SQDG 18:3_18:3

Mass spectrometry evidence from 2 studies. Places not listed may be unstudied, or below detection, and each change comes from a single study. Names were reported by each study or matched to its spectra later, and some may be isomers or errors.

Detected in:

aerial parts (Arabidopsis thaliana)	1 study
shoot (Arabidopsis thaliana)	1 study
fruit (Fragaria x ananassa)	1 study
leaf (Lactuca sativa)	1 study
leaf (Ocimum basilicum)	1 study
aerial parts (Oryza sativa)	1 study
aerial parts (Solanum melongena)	1 study

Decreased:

heat stress (38 °C, 1 day) vs control (22 °C) [upper-ground parts of 17-day-old Arabidopsis thaliana Col-0 plants grown on agar plates]: 2.4x (n=3)